## BT_3603 (SusD homolog) in Bacteroides thetaiotaomicron [Q8A1Q6]

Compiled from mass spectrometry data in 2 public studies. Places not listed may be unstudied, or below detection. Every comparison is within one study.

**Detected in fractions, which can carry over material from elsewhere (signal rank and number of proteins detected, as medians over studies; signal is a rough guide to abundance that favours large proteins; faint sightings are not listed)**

* cultured cells, membranes: no. 620 of 3200 (1 study)

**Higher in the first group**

* rokA deletion in ppGpp0 background vs ppGpp0 alone — whole cells of Bacteroides thetaiotaomicron VPI-5482 — 1.7× (n=6)

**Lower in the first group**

* bamH deletion vs wild type — total membrane fraction of Bacteroides thetaiotaomicron VPI-5482 cultured anaerobically in rich medium — 4.4× (n=3)